## SM 16:1;O2/16:0

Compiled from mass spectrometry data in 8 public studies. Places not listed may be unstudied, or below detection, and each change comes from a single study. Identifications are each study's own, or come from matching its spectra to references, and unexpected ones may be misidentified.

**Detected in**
- ear skin (Mus musculus) — 2 studies
- skeletal muscle (Danio rerio) — 1 study
- dried blood spots (Homo sapiens) — 1 study
- U2OS cells (Homo sapiens) — 1 study
- liver (Mus musculus) — 1 study
- brain (Mus musculus) — 1 study
- blood plasma (Rattus norvegicus) — 1 study

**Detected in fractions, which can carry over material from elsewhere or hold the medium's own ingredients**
- endothelial cells, extracellular vesicles (Mus musculus) — 1 study

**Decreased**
- ear skin of mice at 8 weeks of age | Spade vs wild type at 8 weeks | 1.6× (n=4)
- ear skin of mice at 10 weeks of age | Spade vs wild type at 10 weeks | 1.6× (n=3)